Xenopus tropicalis cops4 COP9 signalosome complex subunit 4

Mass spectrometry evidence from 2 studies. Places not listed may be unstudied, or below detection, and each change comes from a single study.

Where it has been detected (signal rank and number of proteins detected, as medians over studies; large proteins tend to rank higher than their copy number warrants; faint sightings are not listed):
• embryo | rank 650 of 1900 (1 study)
• toe tip with claw | rank 990 of 2100 (1 study)
• toe tip | rank 1300 of 2300 (1 study)
• back skin | rank 1400 of 2100 (1 study)

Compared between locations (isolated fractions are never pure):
• clawed inner toe tips vs back skin, in Xenopus tropicalis: 2.7x higher (n=3)